## Danio rerio Adenylosuccinate lyase (adsl)

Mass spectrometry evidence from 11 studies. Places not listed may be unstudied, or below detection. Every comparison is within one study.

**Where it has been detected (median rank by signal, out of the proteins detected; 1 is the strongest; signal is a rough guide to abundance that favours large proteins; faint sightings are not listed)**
- larval trunk [rank 31 of 5700 (1 study)]
- ventricle [rank 240 of 5000 (1 study)]
- atrium [rank 320 of 5300 (1 study)]
- heart [rank 260 of 1200 (1 study)]
- PAC2 cells [rank 840 of 6400 (1 study)]
- embryo [rank 620 of 2700 (2 studies, 460 to 770)]
- heart atrium [rank 400 of 830 (1 study)]
- liver [rank 1000 of 5200 (1 study)]
- larva [rank 1100 of 6000 (1 study)]
- eye [rank 1200 of 2700 (1 study)]
- sperm [rank 1700 of 4700 (1 study)]